**Polar metabolites in fresh cerebrospinal fluid of embryonic day 14.5 CD-1 mouse embryos**

Cerebrospinal fluid was collected from CD-1 mouse embryos at embryonic day 14.5 and analysed fresh with a targeted HILIC LC-MS panel of about 200 polar metabolites. Each sample pools the CSF of all embryos in one litter, so males and females are mixed. At this stage the brain is in active neurogenesis, and the embryonic CSF bathing the ventricles carries signals and nutrients for the developing neuroepithelium.

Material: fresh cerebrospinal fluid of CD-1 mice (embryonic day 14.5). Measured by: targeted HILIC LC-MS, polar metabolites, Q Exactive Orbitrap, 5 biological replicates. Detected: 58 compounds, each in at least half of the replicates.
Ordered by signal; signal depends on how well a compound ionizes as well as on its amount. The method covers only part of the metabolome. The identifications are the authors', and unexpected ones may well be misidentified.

Carnitine; Pantothenic acid; Glutamine; Lysine; CAR 2:0; Methionine; Alanine; Threonine; Tryptophan; myo-Inositol; Cytosine; CAR 4:0; Cytidine; Dimethylglycine; Pipecolic acid; Pseudouridine; CAR 3:0; 3-Methyl-2-oxopentanoic acid; 5'-Methylthioadenosine; Fumaric acid; Kynurenine; Homocysteine sulfinic acid; Pyruvic acid; Uracil; Uridine; Quinolinic acid.
3-Hydroxyisobutyric acid; Homocitrulline; Hydroxyproline or 5-Aminolevulinic acid; N-alpha-Acetyllysine; N-Acetylglutamine; S-Adenosylmethionine; 2-Oxoisovaleric acid; gamma-Glutamylalanine; Deoxycytidine; 3-Hydroxybutyric acid; Thymine; 1-Methylnicotinamide; Biotin; Mevalonic acid; Thymidine; AMP; N-Acetylornithine; Cystine; 3-Ureidopropionic acid; Phosphoethanolamine; Ureidosuccinic acid; UMP; Phosphocreatine; 4-Aminobenzoic acid; N-Formylmethionine; Glutathione disulfide.
CMP; Glucose 6-phosphate; Glycerol 3-phosphate; Argininosuccinic acid; Hypotaurine; Xanthosine.

Carnitine leads the list, and acetylcarnitine (CAR 2:0), propionylcarnitine and butyrylcarnitine are also prominent, along with pantothenic acid, the precursor of coenzyme A. Essential amino acids such as lysine, methionine and tryptophan are among the stronger signals. Intensities are not corrected for ionization efficiency, so cross-compound ranks are approximate.